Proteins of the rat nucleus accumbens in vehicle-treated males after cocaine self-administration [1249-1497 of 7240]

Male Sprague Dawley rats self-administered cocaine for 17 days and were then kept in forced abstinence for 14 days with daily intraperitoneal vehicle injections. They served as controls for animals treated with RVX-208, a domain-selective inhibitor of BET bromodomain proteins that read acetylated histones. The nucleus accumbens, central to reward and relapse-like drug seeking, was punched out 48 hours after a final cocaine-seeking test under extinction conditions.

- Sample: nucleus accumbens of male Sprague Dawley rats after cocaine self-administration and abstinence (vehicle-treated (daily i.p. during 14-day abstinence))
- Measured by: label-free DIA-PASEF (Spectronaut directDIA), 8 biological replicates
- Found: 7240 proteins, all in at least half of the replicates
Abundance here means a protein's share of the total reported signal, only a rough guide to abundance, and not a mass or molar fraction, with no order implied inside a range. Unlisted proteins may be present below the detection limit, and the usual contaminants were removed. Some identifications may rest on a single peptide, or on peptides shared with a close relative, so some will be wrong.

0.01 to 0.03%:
- Acad9 Complex I assembly factor ACAD9, mitochondrial [B1WC61]
- Acadl Long-chain specific acyl-CoA dehydrogenase, mitochondrial [P15650]
- Acbd3 Golgi resident protein GCP60 [Q7TNY6]
- Ache Carboxylic ester hydrolase [Q505J2]
- Acp6 acid phosphatase [Q4FZU0]
- Acyp2 Acylphosphatase-2 [P35745]
- Adss2 Adenylosuccinate synthetase isozyme 2 [D4AEP0]
- Afmid Kynurenine formamidase [M0RC77]
- Agap2 Arf-GAP with GTPase, ANK repeat and PH domain-containing protein 2 [Q8CGU4]
- Agap3 ArfGAP with GTPase domain, ankyrin repeat and PH domain 3 [A0A0G2K2D4]
- Ahsa1 Activator of Hsp90 ATPase activity 1 [B0BN63]
- Ak5 Adenylate kinase 5 [M0R7U1]
- Aldh1b1 Aldehyde dehydrogenase X, mitochondrial [G3V7I5]
- Alg5 dolichyl-phosphate beta-glucosyltransferase [A0A8I6GIJ2]
- Anks1b Ankyrin repeat and sterile alpha motif domain-containing protein 1B [P0C6S7]
- Ap3d1 Adaptor related protein complex 3 subunit delta 1 [A0A8I6AM24]
- Ap3m2 AP-3 complex subunit mu-2 [P53678]
- Atl3 Atlastin-3 [Q0ZHH6]
- Atp11c Phospholipid-transporting ATPase [A0A8I5ZV31]
- C2cd4c C2 calcium-dependent domain containing 4C [D3ZLU0]
- Cacybp Calcyclin-binding protein [Q6AYK6]
- Capg Macrophage-capping protein [Q6AYC4]
- Capza1 F-actin-capping protein subunit alpha-1 [B2GUZ5]
- Cars1 Cysteine--tRNA ligase, cytoplasmic [A0A8I5Y9V4]
- Cbx3 Chromobox 3 [Q5RJK5]
- Cc2d1a Coiled-coil and C2 domain-containing protein 1A [Q66HA5]
- Ccdc93 Coiled-coil domain-containing protein 93 [Q5BJT7]
- Ccny Cyclin Y [A0A8I5ZU57]
- Cfl2 Cofilin-2 [M0RC65]
- Chmp4b Charged multivesicular body protein 4B [A0A8I5ZP83]
- Clasp2 Cytoplasmic linker associated protein 2 [A0A8I5ZZH0]
- Clstn1 Calsyntenin-1 [Q6Q0N0]
- Cluh Clustered mitochondria protein homolog [A0A0U1RRV5]
- Cmas N-acylneuraminate cytidylyltransferase [Q5M963]
- Colec12 Collectin-12 [Q4V885]
- Cops3 COP9 signalosome complex subunit 3 [Q68FW9]
- Cops5 COP9 signalosome subunit 5 [F7EUU4]
- Coq8a Atypical kinase COQ8A, mitochondrial [Q5BJQ0]
- Cpne3 Copine 3 [D3ZLA3]
- Cpne6 Copine 6 [D4ACG7]
- Crk Adapter molecule crk [Q63768]
- Csnk2a1 Casein kinase II subunit alpha [P19139]
- Cspg5 Chondroitin sulfate proteoglycan 5 [Q9ERQ6]
- Csrp1 Cysteine and glycine-rich protein 1 [P47875]
- Cttnbp2 Cortactin-binding protein 2 [Q2IBD4]
- Cul5 Cullin-5 [Q9JJ31]
- Dbnl Drebrin-like protein [Q9JHL4]
- Ddx1 ATP-dependent RNA helicase DDX1 [Q641Y8]
- Dgkb Diacylglycerol kinase [A0A8I5ZWT2]
- Diras2 DIRAS family GTPase 2 [A0A8I5ZKR8]
- Dnpep Aspartyl aminopeptidase [A0A8I6A8L3]
- Dock3 Dedicator of cyto-kinesis 3 [A0A8I6GLI7]
- Dpysl4 Dihydropyrimidinase-related protein 4 [Q62951]
- Dusp3 Dual specificity protein phosphatase [A0A8I6AF61]
- Dync1li1 Cytoplasmic dynein 1 light intermediate chain 1 [Q9QXU8]
- Eftud2 116 kDa U5 small nuclear ribonucleoprotein component [F1LM66]
- Ehd3 EH domain-containing protein 3 [Q8R491]
- Eif2s1 Eukaryotic translation initiation factor 2 subunit 1 [P68101]
- Eif4a2 Eukaryotic initiation factor 4A-II [Q5RKI1]
- Elavl1 ELAV-like protein 1 [B5DF91]
- Elp1 Elongator complex protein 1 [F1LP76]
- Eml1 Echinoderm microtubule-associated protein-like 1 [Q4V8C3]
- Endod1 Endonuclease domain containing 1 [D3ZIP8]
- ENSRNOG00000064158 Ubiquitin-like domain-containing protein [A0A8I5ZKZ8]
- Entpd3 Ectonucleoside triphosphate diphosphohydrolase 3 [A0A0G2K5S7]
- Epb41 Protein 4.1 [D3ZIP3]
- Epb41l2 Erythrocyte membrane protein band 4.1-like 2 [A0A0G2K162]
- Epha6 Ephrin type-A receptor 6 [P54758]
- Eprs1 Glutamyl-prolyl-tRNA synthetase 1 [A0A8I6GJ92]
- Erc2 ERC protein 2 [Q8K3M6]
- Erlin1 Erlin [B1WBY7]
- Esd S-formylglutathione hydrolase [B0BNE5]
- Exoc4 Exocyst complex component 4 [Q62824]
- Fez1 Fasciculation and elongation protein zeta-1 [P97577]
- Gabbr2 Gamma-aminobutyric acid type B receptor subunit 2 [A0A0A0MXV8]
- Gabra1 Gamma-aminobutyric acid receptor subunit alpha-1 [P62813]
- Gabrb1 Gamma-aminobutyric acid receptor subunit beta-1 [P15431]
- Gabrb2 Gamma-aminobutyric acid receptor subunit beta-2 [P63138]
- Gcn1 GCN1 activator of EIF2AK4 [F1LRI5]
- Gdap1l1 Ganglioside-induced differentiation-associated protein 1-like 1 [B4F774]
- Gdpd1 Lysophospholipase D GDPD1 [Q0VGK4]
- Git1 ARF GTPase-activating protein GIT1 [Q9Z272]
- Gmppb GDP-mannose pyrophosphorylase B [D4A746]
- Gmpr GMP reductase [F1LRV6]
- Gng3 Guanine nucleotide-binding protein subunit gamma [G3V8K2]
- Gpd1l Glycerol-3-phosphate dehydrogenase [D3ZAP9]
- Grm5 Metabotropic glutamate receptor 5 [P31424]
- Gsk3b Glycogen synthase kinase-3 beta [P18266]
- Gucy1b1 Guanylate cyclase soluble subunit beta-1 [P20595]
- Hacd3 Very-long-chain (3R)-3-hydroxyacyl-CoA dehydratase [D4ABI7]
- Hars1 Histidine--tRNA ligase, cytoplasmic [A0A8J8YFS5]
- Hmgb1 High mobility group protein B1 [P63159]
- Hnrnpm Heterogeneous nuclear ribonucleoprotein M [Q62826]
- Hras GTPase HRas [P20171]
- Hycc2 Hyccin PI4KA lipid kinase complex subunit 2 [A0A8I5ZT89]
- Idh1 Isocitrate dehydrogenase [NADP] cytoplasmic [P41562]
- Ighm Immunoglobulin heavy constant epsilon [A0A8I6APC0]
- Ipo5 Importin 5 [D4A781]
- Ipo7 Importin 7 [D4AE96]
- Iqgap2 IQ motif containing GTPase activating protein 2 [A0A8I6AM38]
- Iqsec1 IQ motif and Sec7 domain ArfGEF 1 [A0A8I6ANF6]
- Itpr1 Inositol 1,4,5-trisphosphate receptor [A0A0A0MY31]
- Kcnab2 Voltage-gated potassium channel subunit beta-2 [P62483]
- Kctd10 BTB/POZ domain-containing adapter for CUL3-mediated RhoA degradation protein 3 [Q7TPL3]
- Kif3a Kinesin-like protein [A0A0G2JUD6]
- Klc2 Kinesin light chain [A0A8I5Y868]
- Lancl2 LanC like glutathione S-transferase 2 [F7EU69]
- Lars1 leucine--tRNA ligase [Q5PPJ6]
- Lgalsl Galectin [B4F7A3]
- Llgl1 LLGL scribble cell polarity complex component 1 [G3V6I1]
- Lxn Latexin [Q64361]
- Map7d2 MAP7 domain-containing protein 2 [D4A4L4]
- Marcksl1 MARCKS-related protein [Q9EPH2]
- Mark2 non-specific serine/threonine protein kinase [A0A0G2K6X6]
- Mccc2 Methylcrotonoyl-CoA carboxylase beta chain, mitochondrial [Q5XIT9]
- Mia3 MIA SH3 domain ER export factor 3 [A0A0G2JVM2]
- Micos13 MICOS complex subunit MIC13 [M0R719]
- Mifl2 Macrophage migration inhibitory factor [D3ZE63]
- Mix23 Protein MIX23 [D4A305]
- Mras Ras-related protein M-Ras [P97538]
- Mrps7 Small ribosomal subunit protein uS7m [Q5I0K8]
- Mt-nd1 NADH-ubiquinone oxidoreductase chain 1 [P03889]
- Mtarc2 Mitochondrial amidoxime reducing component 2 [O88994]
- Mtcl3 SOGA family member 3 [A0A8I6A680]
- Mtfr1l Mitochondrial fission regulator 1-like [Q5XII9]
- Myh9 Myosin-9 [A0A8J8XU90]
- Naca Nascent polypeptide associated complex subunit alpha [F7F1W2]
- Nampt Nicotinamide phosphoribosyltransferase [Q80Z29]
- Nars1 Asparagine--tRNA ligase, cytoplasmic [F1LPV0]
- Naxe NAD(P)H-hydrate epimerase [B0BNM1]
- Ndrg4 NDRG family member 4 [A0A8I6G5X2]
- Ndufb11 NADH dehydrogenase [ubiquinone] 1 beta subcomplex subunit 11, mitochondrial [D4A7L4]
- Ndufs8 NADH dehydrogenase [ubiquinone] iron-sulfur protein 8, mitochondrial [A0A8I6AL00]
- Nedd4l HECT-type E3 ubiquitin transferase [A0A8I6GLU0]
- Nit2 Omega-amidase NIT2 [Q497B0]
- Nnt proton-translocating NAD(P)(+) transhydrogenase [Q5BJZ3]
- Nomo1 Nodal modulator 1 [A0A8I5ZY21]
- Nono Non-POU domain-containing octamer-binding protein [Q5FVM4]
- Nos1 Nitric oxide synthase 1 [D3ZEW7]
- Nrbp2 Nuclear receptor binding protein 2 [A0A0G2JT23]
- Nudc Nuclear migration protein nudC [Q63525]
- Nudt3 Diphosphoinositol polyphosphate phosphohydrolase 1 [Q566C7]
- Ociad1 OCIA domain-containing protein 1 [Q5XIG4]
- Ogdhl 2-oxoglutarate dehydrogenase-like, mitochondrial [D3ZQD3]
- Pa2g4 Proliferation-associated protein 2G4 [Q6AYD3]
- Pacsin2 Protein kinase C and casein kinase substrate in neurons 2 protein [Q9QY17]
- Padi2 Protein-arginine deiminase type-2 [P20717]
- Palm3 Interleukin 27 receptor subunit alpha [A0A0G2JW79]
- Pepd Xaa-Pro dipeptidase [Q5I0D7]
- Pfdn4 Prefoldin subunit 4 [M0R5N4]
- Pgls 6-phosphogluconolactonase [P85971]
- Phactr1 Phosphatase and actin regulator 1 [P62024]
- Pi4k2a Phosphatidylinositol 4-kinase type 2-alpha [Q99M64]
- Pias2 E3 SUMO-protein ligase PIAS2 [Q6AZ28]
- Picalm Phosphatidylinositol binding clathrin assembly protein [A0A0G2JTT2]
- Pip4k2b Phosphatidylinositol 5-phosphate 4-kinase type-2 beta [O88377]
- Plgrkt Plasminogen receptor (KT) [D4ACN8]
- Polr2b DNA-directed RNA polymerase subunit beta [G3V8Y5]
- Ppa2 inorganic diphosphatase [A0A8I5ZZ13]
- Ppp1cc Serine/threonine-protein phosphatase PP1-gamma catalytic subunit [P63088]
- Ppp1r9a Neurabin-1 [O35867]
- Ppt1 Palmitoyl-protein thioesterase 1 [P45479]
- Prepl Prolyl endopeptidase [A0A0G2JX67]
- Prkca Protein kinase C alpha type [P05696]
- Prmt1 Protein arginine N-methyltransferase 1 [Q63009]
- Prpsap2 Phosphoribosyl pyrophosphate synthase-associated protein 2 [O08618]
- Psmc3 26S proteasome regulatory subunit 6A [Q63569]
- Psmd13 26S proteasome non-ATPase regulatory subunit 13 [B0BN93]
- Psmd2 26S proteasome non-ATPase regulatory subunit 2 [Q4FZT9]
- Pspc1 Paraspeckle component 1 [Q4KLH4]
- Ptpre Receptor-type tyrosine-protein phosphatase epsilon [B2GV87]
- Qdpr Dihydropteridine reductase [P11348]
- Rab13 Ras-related protein Rab-13 [P35286]
- Rad50 DNA repair protein RAD50 [Q9JIL8]
- Ralb Ras-related protein Ral-B [P36860]
- Rap1gap2 RAP1 GTPase activating protein 2 [A0A8I5ZZT1]
- Rap2b Ras-related protein Rap-2b [P61227]
- Rars1 Arginine--tRNA ligase, cytoplasmic [P40329]
- Rbm39 RNA binding motif protein 39 [A0A8J8XIU8]
- Rcc2 Regulator of chromosome condensation 2 [F1LVV4]
- Rgs6 Regulator of G-protein signaling 6 [A0A8I5ZTQ5]
- Rida 2-iminobutanoate/2-iminopropanoate deaminase [P52759]
- Rpl14 Large ribosomal subunit protein eL14 [Q63507]
- Rpl3 Large ribosomal subunit protein uL3 [P21531]
- Rpl31 Large ribosomal subunit protein eL31 [P62902]
- Rpl35a Large ribosomal subunit protein eL33 [P04646]
- Rpl5 Large ribosomal subunit protein uL18 [P09895]
- Rps15a Small ribosomal subunit protein uS8 [P62246]
- Rpsa Small ribosomal subunit protein uS2 [P38983]
- Safb Scaffold attachment factor B [A0A0G2JZI0]
- Sar1b Small COPII coat GTPase SAR1B [Q5HZY2]
- Sarm1 NAD(+) hydrolase SARM1 [D3ZUM2]
- Scg2 Secretogranin-2 [P10362]
- Scrn2 Secernin-2 [Q6AYR8]
- Sdcbp Syntenin-1 [Q9JI92]
- Sec22b Vesicle-trafficking protein SEC22b [Q4KM74]
- Sec31a Protein transport protein Sec31A [Q9Z2Q1]
- Septin4 Septin-4 [A0A096MJW0]
- Set Protein SET [Q63945]
- Sh3pxd2b SH3 and PX domains 2B [D3ZAF9]
- Slc17a7 Vesicular glutamate transporter 1 [Q62634]
- Slc25a14 Solute carrier family 25 member 14 [A0A8I6A296]
- Slc4a4 Electrogenic sodium bicarbonate cotransporter 1 [Q9JI66]
- Slc6a17 Sodium-dependent neutral amino acid transporter SLC6A17 [P31662]
- Slc8a1 Sodium/calcium exchanger 1 [A0A8L2QK59]
- Smc1a Structural maintenance of chromosomes protein 1A [Q9Z1M9]
- Snrk SNF-related serine/threonine-protein kinase [Q63553]
- Snrpd2 Small nuclear ribonucleoprotein Sm D2 [A0A8I5ZR44]
- Snx2 Sorting nexin-2 [B2RYP4]
- Snx4 Sorting nexin 4 [A0A8I6AAD8]
- Srsf7 Serine and arginine rich splicing factor 7 [A0A8I6AFZ5]
- Stoml2 Stomatin-like protein 2, mitochondrial [Q4FZT0]
- Sub1 Activated RNA polymerase II transcriptional coactivator p15 [Q63396]
- Syt7 Synaptotagmin 7 [A0A8L2QJI4]
- Tanc2 Tetratricopeptide repeat, ankyrin repeat and coiled-coil containing 2 [A0A8L2R2A4]
- Tbc1d24 TBC1 domain family member 24 [A0A0G2K5B0]
- Tbca Tubulin-specific chaperone A [Q6PEC1]
- Tcf20 Transcription factor 20 [A0A8I5YBI4]
- Tcp1 T-complex protein 1 subunit alpha [P28480]
- Thop1 Thimet oligopeptidase [P24155]
- Tial1 Tia1 cytotoxic granule-associated RNA binding protein-like 1 [A0A8I6GIU6]
- Tln2 Talin 2 [A0A0G2JUI0]
- Tmem132b Transmembrane protein 132B [A0A0G2K3D9]
- Tmem65 Transmembrane protein 65 [A0A8I6AVM0]
- Tmlhe Trimethyllysine dioxygenase, mitochondrial [Q91ZW6]
- Tmod1 Tropomodulin 1 [A6IJA9]
- Tmx3 protein disulfide-isomerase [A0A8I6ARW7]
- Tnc Tenascin C [A0A0G2K1L0]
- Tom1l2 Target of myb1 like 2 membrane trafficking protein [A0A8I6A1X4]
- Tomm34 Mitochondrial import receptor subunit TOM34 [Q3KRD5]
- Tpp2 Tripeptidyl-peptidase 2 [Q64560]
- Trim28 Transcription intermediary factor 1-beta [O08629]
- Tsc2 Tuberin [P49816]
- Ttc9c Tetratricopeptide repeat protein 9C [Q6P5P3]
- Txnrd2 Thioredoxin reductase 2, mitochondrial [Q9Z0J5]
- Ube2d3 Ubiquitin-conjugating enzyme E2 D3 [P61078]
- Ube2o Ubiquitin-conjugating enzyme E2O [A0A8I6A0W6]
- Ube2v1 Similar to ubiquitin-conjugating enzyme E2 variant 1 [A0A8I6ATW2]
- Ubxn1 UBX domain-containing protein 1 [Q499N6]
- Uchl3 Ubiquitin carboxyl-terminal hydrolase isozyme L3 [Q91Y78]
- Vapb Vesicle-associated membrane protein-associated protein B [Q9Z269]
- Vps29 Vacuolar protein sorting-associated protein 29 [B2RZ78]
- Wars1 Tryptophan--tRNA ligase, cytoplasmic [F8WFH8]
- Washc2c WASH complex subunit 2C [A0A8I5ZQB3]
- Wdfy1 WD repeat and FYVE domain containing 1 [A0A0G2K3L8]
- Wwc1 WW and C2 domain containing 1 [F1M6U0]
- Xpo1 Exportin-1 [Q80U96]
- Zfp483 Zinc finger protein 483 [A6KDV6]
- Zhx3 Zinc fingers and homeoboxes protein 3 [Q80Z36]